# Uncharacterized protein C18orf63 (C18orf63), Homo sapiens [Q68DL7]

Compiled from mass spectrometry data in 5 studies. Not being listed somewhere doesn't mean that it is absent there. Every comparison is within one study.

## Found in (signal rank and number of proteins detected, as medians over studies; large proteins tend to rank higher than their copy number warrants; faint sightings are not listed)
- sonicate fluid: no. 1600 of 2700 (1 study)
- testis: no. 2800 of 5700 (1 study)
- melanoma: no. 5000 of 7300 (1 study)

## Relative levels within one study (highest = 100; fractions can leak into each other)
- fractions of blood plasma: whole 100

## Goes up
- term vs second trimester gestation — extracellular vesicles isolated from human amniotic fluid — 2-fold (n=6)